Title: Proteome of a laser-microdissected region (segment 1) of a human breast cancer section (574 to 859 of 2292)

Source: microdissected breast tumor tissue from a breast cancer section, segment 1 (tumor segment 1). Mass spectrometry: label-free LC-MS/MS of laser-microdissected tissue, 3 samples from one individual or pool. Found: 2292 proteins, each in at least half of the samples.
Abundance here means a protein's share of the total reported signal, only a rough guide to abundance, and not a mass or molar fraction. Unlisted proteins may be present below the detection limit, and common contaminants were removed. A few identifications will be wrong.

574. SERPINB1, Leukocyte elastase inhibitor [P30740]  280 ppm
575. ACLY, ATP-citrate synthase [P53396]  280 ppm
576. RPL14, Large ribosomal subunit protein eL14 [P50914]  280 ppm
577. TMED7/TICAM2, Transmembrane emp24 domain-containing protein 7 [Q9Y3B3]  280 ppm
578. PSMC5, 26S proteasome regulatory subunit 8 [P62195]  280 ppm
579. RUVBL1, RuvB-like 1 [Q9Y265]  280 ppm
580. ANXA7, Annexin A7 [P20073]  280 ppm
581. HACD3, Very-long-chain (3R)-3-hydroxyacyl-CoA dehydratase 3 [Q9P035]  280 ppm
582. DECR1, 2,4-dienoyl-CoA reductase [(3E)-enoyl-CoA-producing], mitochondrial [Q16698]  280 ppm
583. VARS1, Valine--tRNA ligase [P26640]  280 ppm
584. USO1, General vesicular transport factor p115 [O60763]  280 ppm
585. PSMA3, Proteasome subunit alpha type-3 [P25788]  280 ppm
586. TUBA1C, Tubulin alpha-1C chain [Q9BQE3]  280 ppm
587. RO60, RNA-binding protein RO60 [P10155]  270 ppm
588. GFUS, GDP-L-fucose synthase [Q13630]  270 ppm
589. NUCB2, Nucleobindin-2 [P80303]  270 ppm
590. S100A14, Protein S100-A14 [Q9HCY8]  270 ppm
591. MMP14, Matrix metalloproteinase-14 [P50281]  270 ppm
592. RPL19, Large ribosomal subunit protein eL19 [P84098]  270 ppm
593. GFPT1, Glutamine--fructose-6-phosphate aminotransferase [isomerizing] 1 [Q06210]  270 ppm
594. CGN, Cingulin [Q9P2M7]  270 ppm
595. HAL, Histidine ammonia-lyase [P42357]  270 ppm
596. CYRIB, CYFIP-related Rac1 interactor B [Q9NUQ9]  270 ppm
597. PML, Protein PML [P29590]  270 ppm
598. STXBP2, Syntaxin-binding protein 2 [Q15833]  270 ppm
599. DHRS2, Dehydrogenase/reductase SDR family member 2, mitochondrial [Q13268]  270 ppm
600. RAB5C, Ras-related protein Rab-5C [P51148]  270 ppm
601. IARS2, Isoleucine--tRNA ligase, mitochondrial [Q9NSE4]  270 ppm
602. FTL, Ferritin light chain [P02792]  270 ppm
603. RAD23B, UV excision repair protein RAD23 homolog B [P54727]  270 ppm
604. RPL17, Large ribosomal subunit protein uL22 [P18621]  270 ppm
605. SUMO1/SUMO1P1, Small ubiquitin-related modifier 1 [P63165]  260 ppm, found in 2 of 3
606. IGHA1, Immunoglobulin heavy constant alpha 1 [P01876]  260 ppm
607. ATP6V1B2, V-type proton ATPase subunit B, brain isoform [P21281]  260 ppm
608. HNRNPH2, Heterogeneous nuclear ribonucleoprotein H2 [P55795]  260 ppm
609. PSMC1, 26S proteasome regulatory subunit 4 [P62191]  260 ppm
610. APOE, Apolipoprotein E [P02649]  260 ppm
611. REEP5, Receptor expression-enhancing protein 5 [Q00765]  260 ppm
612. RPL10, Large ribosomal subunit protein uL16 [P27635]  260 ppm
613. S100A16, Protein S100-A16 [Q96FQ6]  260 ppm
614. FAM162A, Protein FAM162A [Q96A26]  260 ppm
615. SLC25A6, ADP/ATP translocase 3 [P12236]  260 ppm
616. RUVBL2, RuvB-like 2 [Q9Y230]  260 ppm
617. NAPRT, Nicotinate phosphoribosyltransferase [Q6XQN6]  260 ppm
618. EIF4G1, Eukaryotic translation initiation factor 4 gamma 1 [Q04637]  250 ppm
619. SNRNP200, U5 small nuclear ribonucleoprotein 200 kDa helicase [O75643]  250 ppm
620. DNAJB1, DnaJ homolog subfamily B member 1 [P25685]  250 ppm
621. SARS1, Serine--tRNA ligase, cytoplasmic [P49591]  250 ppm
622. CTNNB1, Catenin beta-1 [P35222]  250 ppm
623. LYZ, Lysozyme C [P61626]  250 ppm
624. DPYSL2, Dihydropyrimidinase-related protein 2 [Q16555]  250 ppm
625. AP2A1, AP-2 complex subunit alpha-1 [O95782]  250 ppm
626. PSMC2, 26S proteasome regulatory subunit 7 [P35998]  250 ppm
627. PGD, 6-phosphogluconate dehydrogenase, decarboxylating [P52209]  250 ppm
628. DPP3, Dipeptidyl peptidase 3 [Q9NY33]  250 ppm
629. TM9SF2, Transmembrane 9 superfamily member 2 [Q99805]  250 ppm
630. PKP3, Plakophilin-3 [Q9Y446]  250 ppm
631. UQCRC1, Cytochrome b-c1 complex subunit 1, mitochondrial [P31930]  250 ppm
632. EIF6, Eukaryotic translation initiation factor 6 [P56537]  250 ppm
633. NACA, Nascent polypeptide-associated complex subunit alpha [Q13765]  250 ppm
634. RPS20, Small ribosomal subunit protein uS10 [P60866]  240 ppm
635. MT-CO2, Cytochrome c oxidase subunit 2 [P00403]  240 ppm
636. APOA2, Apolipoprotein A-II [P02652]  240 ppm
637. S100A6, Protein S100-A6 [P06703]  240 ppm
638. ME1, NADP-dependent malic enzyme [P48163]  240 ppm
639. RPL31, Large ribosomal subunit protein eL31 [P62899]  240 ppm
640. NARS1, Asparagine--tRNA ligase, cytoplasmic [O43776]  240 ppm
641. PALLD, Palladin [Q8WX93]  240 ppm
642. LARS1, Leucine--tRNA ligase, cytoplasmic [Q9P2J5]  240 ppm
643. HNRNPUL1, Heterogeneous nuclear ribonucleoprotein U-like protein 1 [Q9BUJ2]  240 ppm
644. RPL13A, Large ribosomal subunit protein uL13 [P40429]  240 ppm
645. CP, Ceruloplasmin [P00450]  240 ppm
646. ST13/ST13P4/ST13P5, Hsc70-interacting protein [P50502]  240 ppm
647. MYH10, Myosin-10 [P35580]  240 ppm
648. NAXE, NAD(P)H-hydrate epimerase [Q8NCW5]  240 ppm
649. STARD10, START domain-containing protein 10 [Q9Y365]  240 ppm
650. CALU, Calumenin [O43852]  240 ppm
651. PGRMC2, Membrane-associated progesterone receptor component 2 [O15173]  240 ppm
652. DDX5, Probable ATP-dependent RNA helicase DDX5 [P17844]  230 ppm
653. NAP1L4, Nucleosome assembly protein 1-like 4 [Q99733]  230 ppm
654. RAB14, Ras-related protein Rab-14 [P61106]  230 ppm
655. CBR1, Carbonyl reductase [NADPH] 1 [P16152]  230 ppm
656. PGM2, Phosphopentomutase [Q96G03]  230 ppm
657. TRIM25, E3 ubiquitin/ISG15 ligase TRIM25 [Q14258]  230 ppm
658. RPL32, Large ribosomal subunit protein eL32 [P62910]  230 ppm
659. OPLAH, 5-oxoprolinase [O14841]  230 ppm
660. COPE, Coatomer subunit epsilon [O14579]  230 ppm
661. ATP5PD, ATP synthase peripheral stalk subunit d, mitochondrial [O75947]  230 ppm
662. SEC13, Protein SEC13 homolog [P55735]  230 ppm
663. LRPPRC, Leucine-rich PPR motif-containing protein, mitochondrial [P42704]  230 ppm
664. KIF13B, Kinesin-like protein KIF13B [Q9NQT8]  230 ppm
665. RPL21, Large ribosomal subunit protein eL21 [P46778]  230 ppm
666. NME3, Nucleoside diphosphate kinase 3 [Q13232]  230 ppm
667. PGM1, Phosphoglucomutase-1 [P36871]  230 ppm
668. RPL30, Large ribosomal subunit protein eL30 [P62888]  230 ppm
669. ALDH7A1, Alpha-aminoadipic semialdehyde dehydrogenase [P49419]  230 ppm
670. EIF2AK2, Interferon-induced, double-stranded RNA-activated protein kinase [P19525]  230 ppm
671. SFXN1, Sideroflexin-1 [Q9H9B4]  230 ppm
672. TXNDC17, Thioredoxin domain-containing protein 17 [Q9BRA2]  230 ppm
673. SEC24C, Protein transport protein Sec24C [P53992]  230 ppm
674. PAPSS2, Bifunctional 3'-phosphoadenosine 5'-phosphosulfate synthase 2 [O95340]  230 ppm
675. SNX2, Sorting nexin-2 [O60749]  230 ppm
676. MRPS22, Small ribosomal subunit protein mS22 [P82650]  220 ppm, found in 2 of 3
677. EIF4A3, Eukaryotic initiation factor 4A-III [P38919]  220 ppm
678. VPS35, Vacuolar protein sorting-associated protein 35 [Q96QK1]  220 ppm
679. IMPDH2, Inosine-5'-monophosphate dehydrogenase 2 [P12268]  220 ppm
680. NT5C3A, Cytosolic 5'-nucleotidase 3A [Q9H0P0]  220 ppm
681. PSMC4, 26S proteasome regulatory subunit 6B [P43686]  220 ppm
682. APEH, Acylamino-acid-releasing enzyme [P13798]  220 ppm
683. CA12, Carbonic anhydrase 12 [O43570]  220 ppm
684. APRT, Adenine phosphoribosyltransferase [P07741]  220 ppm
685. UBA7, Ubiquitin-like modifier-activating enzyme 7 [P41226]  220 ppm
686. PTPN1, Tyrosine-protein phosphatase non-receptor type 1 [P18031]  220 ppm
687. PPP2CA, Serine/threonine-protein phosphatase 2A catalytic subunit alpha isoform [P67775]  220 ppm
688. CDC37, Hsp90 co-chaperone Cdc37 [Q16543]  220 ppm
689. H2AZ2/H2AZ1, Histone H2A.V [Q71UI9]  220 ppm
690. ERP44, Endoplasmic reticulum resident protein 44 [Q9BS26]  220 ppm
691. TRIM29, Tripartite motif-containing protein 29 [Q14134]  220 ppm, found in 2 of 3
692. BCAM, Basal cell adhesion molecule [P50895]  220 ppm
693. EPHX2, Bifunctional epoxide hydrolase 2 [P34913]  210 ppm
694. RAB1B, Ras-related protein Rab-1B [Q9H0U4]  210 ppm
695. HSDL2, Hydroxysteroid dehydrogenase-like protein 2 [Q6YN16]  210 ppm
696. WARS1, Tryptophan--tRNA ligase, cytoplasmic [P23381]  210 ppm
697. GOLGA3, Golgin subfamily A member 3 [Q08378]  210 ppm, found in 2 of 3
698. TUBA1A/TUBA3D/TUBA3C, Tubulin alpha-1A chain [Q71U36]  210 ppm
699. HARS1, Histidine--tRNA ligase, cytoplasmic [P12081]  210 ppm
700. FARSA, Phenylalanine--tRNA ligase alpha subunit [Q9Y285]  210 ppm
701. EIF3C/EIF3CL, Eukaryotic translation initiation factor 3 subunit C [Q99613]  210 ppm
702. CDC42, Cell division control protein 42 homolog [P60953]  210 ppm
703. POR, NADPH--cytochrome P450 reductase [P16435]  210 ppm
704. HNRNPDL, Heterogeneous nuclear ribonucleoprotein D-like [O14979]  210 ppm
705. CSE1L, Exportin-2 [P55060]  210 ppm
706. PCK2, Phosphoenolpyruvate carboxykinase [GTP], mitochondrial [Q16822]  210 ppm
707. CTTN, Src substrate cortactin [Q14247]  210 ppm
708. PRMT1, Protein arginine N-methyltransferase 1 [Q99873]  210 ppm
709. S100A4, Protein S100-A4 [P26447]  210 ppm
710. TARS1, Threonine--tRNA ligase 1, cytoplasmic [P26639]  210 ppm
711. TPT1, Translationally-controlled tumor protein [P13693]  210 ppm
712. GLOD4, Glyoxalase domain-containing protein 4 [Q9HC38]  200 ppm
713. ARHGDIA, Rho GDP-dissociation inhibitor 1 [P52565]  200 ppm
714. RAC1/RAC3, Ras-related C3 botulinum toxin substrate 1 [P63000]  200 ppm
715. CPA4, Carboxypeptidase A4 [Q9UI42]  200 ppm
716. PSMB4, Proteasome subunit beta type-4 [P28070]  200 ppm
717. PCNA, Proliferating cell nuclear antigen [P12004]  200 ppm
718. PRPF19, Pre-mRNA-processing factor 19 [Q9UMS4]  200 ppm
719. PSMA4, Proteasome subunit alpha type-4 [P25789]  200 ppm
720. DYNLL1/DYNLL2, Dynein light chain 1, cytoplasmic [P63167]  200 ppm
721. CENPF, Centromere protein F [P49454]  200 ppm, found in 2 of 3
722. PSMD12, 26S proteasome non-ATPase regulatory subunit 12 [O00232]  200 ppm
723. NSFL1C, NSFL1 cofactor p47 [Q9UNZ2]  200 ppm
724. ATP2A3, Sarcoplasmic/endoplasmic reticulum calcium ATPase 3 [Q93084]  200 ppm
725. TPM2, Tropomyosin beta chain [P07951]  200 ppm
726. SRP14, Signal recognition particle 14 kDa protein [P37108]  200 ppm
727. UBR4, E3 ubiquitin-protein ligase UBR4 [Q5T4S7]  200 ppm, found in 2 of 3
728. HSPG2, Basement membrane-specific heparan sulfate proteoglycan core protein [P98160]  200 ppm
729. ETF1, Eukaryotic peptide chain release factor subunit 1 [P62495]  200 ppm
730. PRKAR2A, cAMP-dependent protein kinase type II-alpha regulatory subunit [P13861]  200 ppm
731. TMED2, Transmembrane emp24 domain-containing protein 2 [Q15363]  200 ppm
732. CHMP4A, Charged multivesicular body protein 4a [Q9BY43]  200 ppm
733. DCTN1, Dynactin subunit 1 [Q14203]  200 ppm
734. TRAP1, Heat shock protein 75 kDa, mitochondrial [Q12931]  190 ppm
735. H1-5, Histone H1.5 [P16401]  190 ppm
736. SERPINB6, Serpin B6 [P35237]  190 ppm
737. GLO1, Lactoylglutathione lyase [Q04760]  190 ppm
738. LMAN1, Protein ERGIC-53 [P49257]  190 ppm
739. GALNT6, Polypeptide N-acetylgalactosaminyltransferase 6 [Q8NCL4]  190 ppm
740. ADH5, Alcohol dehydrogenase class-3 [P11766]  190 ppm
741. SUCLG2, Succinate--CoA ligase [GDP-forming] subunit beta, mitochondrial [Q96I99]  190 ppm
742. EIF4A2, Eukaryotic initiation factor 4A-II [Q14240]  190 ppm
743. UBE2L6, Ubiquitin/ISG15-conjugating enzyme E2 L6 [O14933]  190 ppm
744. PPP2R2A, Serine/threonine-protein phosphatase 2A 55 kDa regulatory subunit B alpha isoform [P63151]  190 ppm
745. DLD, Dihydrolipoyl dehydrogenase, mitochondrial [P09622]  190 ppm
746. RPL36, Large ribosomal subunit protein eL36 [Q9Y3U8]  190 ppm
747. RALY, RNA-binding protein Raly [Q9UKM9]  190 ppm
748. ACAT1, Acetyl-CoA acetyltransferase, mitochondrial [P24752]  190 ppm
749. FUBP1, Far upstream element-binding protein 1 [Q96AE4]  190 ppm
750. CIRBP, Cold-inducible RNA-binding protein [Q14011]  190 ppm
751. C4BPA, C4b-binding protein alpha chain [P04003]  190 ppm
752. SNU13, NHP2-like protein 1 [P55769]  190 ppm
753. HYOU1, Hypoxia up-regulated protein 1 [Q9Y4L1]  190 ppm
754. SNRPD2, Small nuclear ribonucleoprotein Sm D2 [P62316]  180 ppm
755. TPD52, Tumor protein D52 [P55327]  180 ppm
756. TNPO1, Transportin-1 [Q92973]  180 ppm
757. ERH, Enhancer of rudimentary homolog [P84090]  180 ppm
758. SCCPDH, Saccharopine dehydrogenase-like oxidoreductase [Q8NBX0]  180 ppm
759. RBM3, RNA-binding protein 3 [P98179]  180 ppm
760. HEBP1, Heme-binding protein 1 [Q9NRV9]  180 ppm
761. PRPF8, Pre-mRNA-processing-splicing factor 8 [Q6P2Q9]  180 ppm
762. CORO1A, Coronin-1A [P31146]  180 ppm
763. AP2M1, AP-2 complex subunit mu [Q96CW1]  180 ppm
764. YBX3, Y-box-binding protein 3 [P16989]  180 ppm
765. RBM14, RNA-binding protein 14 [Q96PK6]  180 ppm
766. GGCT, Gamma-glutamylcyclotransferase [O75223]  180 ppm
767. SOD2, Superoxide dismutase [Mn], mitochondrial [P04179]  180 ppm
768. EFTUD2, 116 kDa U5 small nuclear ribonucleoprotein component [Q15029]  180 ppm
769. RPS26/RPS26P11, Small ribosomal subunit protein eS26 [P62854]  180 ppm
770. ATP13A1, Endoplasmic reticulum transmembrane helix translocase [Q9HD20]  180 ppm
771. IFIT2, Interferon-induced protein with tetratricopeptide repeats 2 [P09913]  180 ppm
772. HNRNPH3, Heterogeneous nuclear ribonucleoprotein H3 [P31942]  180 ppm
773. SRP72, Signal recognition particle subunit SRP72 [O76094]  180 ppm
774. HMGB2, High mobility group protein B2 [P26583]  180 ppm
775. CSRP1, Cysteine and glycine-rich protein 1 [P21291]  180 ppm
776. CAPRIN1, Caprin-1 [Q14444]  180 ppm
777. ACAA1, 3-ketoacyl-CoA thiolase, peroxisomal [P09110]  180 ppm
778. SRSF2/SRSF8, Serine/arginine-rich splicing factor 2 [Q01130]  180 ppm
779. RPS21, Small ribosomal subunit protein eS21 [P63220]  180 ppm
780. TWF2, Twinfilin-2 [Q6IBS0]  180 ppm
781. SNX1, Sorting nexin-1 [Q13596]  180 ppm
782. STRAP, Serine-threonine kinase receptor-associated protein [Q9Y3F4]  180 ppm
783. EHD4, EH domain-containing protein 4 [Q9H223]  180 ppm
784. SEPTIN9, Septin-9 [Q9UHD8]  180 ppm
785. RPL26L1/RPL26, Ribosomal protein uL24-like [Q9UNX3]  180 ppm
786. PTPA, Serine/threonine-protein phosphatase 2A activator [Q15257]  180 ppm
787. ALDH3A2, Aldehyde dehydrogenase family 3 member A2 [P51648]  180 ppm
788. TPR, Nucleoprotein TPR [P12270]  180 ppm
789. SF3B2, Splicing factor 3B subunit 2 [Q13435]  180 ppm
790. SSBP1, Single-stranded DNA-binding protein, mitochondrial [Q04837]  170 ppm
791. RAB10, Ras-related protein Rab-10 [P61026]  170 ppm
792. FKBP3, Peptidyl-prolyl cis-trans isomerase FKBP3 [Q00688]  170 ppm
793. UGP2, UTP--glucose-1-phosphate uridylyltransferase [Q16851]  170 ppm
794. CA2, Carbonic anhydrase 2 [P00918]  170 ppm
795. CD74, HLA class II histocompatibility antigen gamma chain [P04233]  170 ppm
796. ARFIP1, Arfaptin-1 [P53367]  170 ppm
797. PSMD4, 26S proteasome non-ATPase regulatory subunit 4 [P55036]  170 ppm
798. EPHX1, Epoxide hydrolase 1 [P07099]  170 ppm
799. TTR, Transthyretin [P02766]  170 ppm
800. SKP1, S-phase kinase-associated protein 1 [P63208]  170 ppm
801. B2M, Beta-2-microglobulin [P61769]  170 ppm
802. EML2, Echinoderm microtubule-associated protein-like 2 [O95834]  170 ppm
803. FARSB, Phenylalanine--tRNA ligase beta subunit [Q9NSD9]  170 ppm
804. GOT1, Aspartate aminotransferase, cytoplasmic [P17174]  170 ppm
805. LIMA1, LIM domain and actin-binding protein 1 [Q9UHB6]  170 ppm
806. BPNT1, 3'(2'),5'-bisphosphate nucleotidase 1 [O95861]  170 ppm
807. VAPB, Vesicle-associated membrane protein-associated protein B/C [O95292]  170 ppm
808. SF3B1, Splicing factor 3B subunit 1 [O75533]  170 ppm
809. GSDMA, Gasdermin-A [Q96QA5]  170 ppm
810. G6PD, Glucose-6-phosphate 1-dehydrogenase [P11413]  170 ppm
811. MYO1C, Unconventional myosin-Ic [O00159]  170 ppm
812. IVD, Isovaleryl-CoA dehydrogenase, mitochondrial [P26440]  170 ppm
813. ASS1, Argininosuccinate synthase [P00966]  170 ppm
814. SNRNP70, U1 small nuclear ribonucleoprotein 70 kDa [P08621]  170 ppm
815. TPD52L2, Tumor protein D54 [O43399]  170 ppm
816. ECI1, Enoyl-CoA delta isomerase 1, mitochondrial [P42126]  170 ppm
817. ARPC3, Actin-related protein 2/3 complex subunit 3 [O15145]  170 ppm
818. SRSF3, Serine/arginine-rich splicing factor 3 [P84103]  170 ppm
819. CNN3, Calponin-3 [Q15417]  170 ppm
820. DNM2, Dynamin-2 [P50570]  170 ppm
821. A2ML1, Alpha-2-macroglobulin-like protein 1 [A8K2U0]  170 ppm, found in 2 of 3
822. COX4I1, Cytochrome c oxidase subunit 4 isoform 1, mitochondrial [P13073]  170 ppm
823. TUBA4A, Tubulin alpha-4A chain [P68366]  170 ppm
824. ACP1, Low molecular weight phosphotyrosine protein phosphatase [P24666]  160 ppm
825. DDX60, Probable ATP-dependent RNA helicase DDX60 [Q8IY21]  160 ppm
826. ANXA11, Annexin A11 [P50995]  160 ppm
827. PUF60, Poly(U)-binding-splicing factor PUF60 [Q9UHX1]  160 ppm
828. NSF, Vesicle-fusing ATPase [P46459]  160 ppm
829. ARF4, ADP-ribosylation factor 4 [P18085]  160 ppm
830. U2AF2, Splicing factor U2AF 65 kDa subunit [P26368]  160 ppm
831. LUC7L2/FMC1, Putative RNA-binding protein Luc7-like 2 [Q9Y383]  160 ppm
832. SSR4, Translocon-associated protein subunit delta [P51571]  160 ppm
833. PRDX4, Peroxiredoxin-4 [Q13162]  160 ppm
834. EIF3F, Eukaryotic translation initiation factor 3 subunit F [O00303]  160 ppm
835. METAP2, Methionine aminopeptidase 2 [P50579]  160 ppm
836. GARS1, Glycine--tRNA ligase [P41250]  160 ppm
837. NUTF2, Nuclear transport factor 2 [P61970]  160 ppm
838. SDHA, Succinate dehydrogenase [ubiquinone] flavoprotein subunit, mitochondrial [P31040]  160 ppm
839. EIF3L, Eukaryotic translation initiation factor 3 subunit L [Q9Y262]  160 ppm
840. PCMT1, Protein-L-isoaspartate(D-aspartate) O-methyltransferase [P22061]  160 ppm
841. TOP1, DNA topoisomerase 1 [P11387]  160 ppm
842. AHSA1, Activator of 90 kDa heat shock protein ATPase homolog 1 [O95433]  160 ppm
843. MAPK1, Mitogen-activated protein kinase 1 [P28482]  160 ppm
844. CYC1, Cytochrome c1, heme protein, mitochondrial [P08574]  160 ppm
845. TUBB8, Tubulin beta-8 chain [Q3ZCM7]  160 ppm
846. ATP5PB, ATP synthase peripheral stalk subunit b, mitochondrial [P24539]  160 ppm
847. NAP1L1, Nucleosome assembly protein 1-like 1 [P55209]  160 ppm
848. CRAT, Carnitine O-acetyltransferase [P43155]  160 ppm
849. GSPT1/GSPT2, Eukaryotic peptide chain release factor GTP-binding subunit ERF3A [P15170]  160 ppm
850. PFKP, ATP-dependent 6-phosphofructokinase, platelet type [Q01813]  160 ppm
851. RPL37A, Large ribosomal subunit protein eL43 [P61513]  160 ppm
852. H1-0, Histone H1.0 [P07305]  160 ppm
853. AIFM1, Apoptosis-inducing factor 1, mitochondrial [O95831]  160 ppm
854. EHD1, EH domain-containing protein 1 [Q9H4M9]  160 ppm
855. S100A10, Protein S100-A10 [P60903]  160 ppm
856. HP1BP3, Heterochromatin protein 1-binding protein 3 [Q5SSJ5]  160 ppm
857. RAP1B/RAP1BL, Ras-related protein Rap-1b [P61224]  160 ppm
858. SF3A1, Splicing factor 3A subunit 1 [Q15459]  160 ppm
859. UFL1, E3 UFM1-protein ligase 1 [O94874]  160 ppm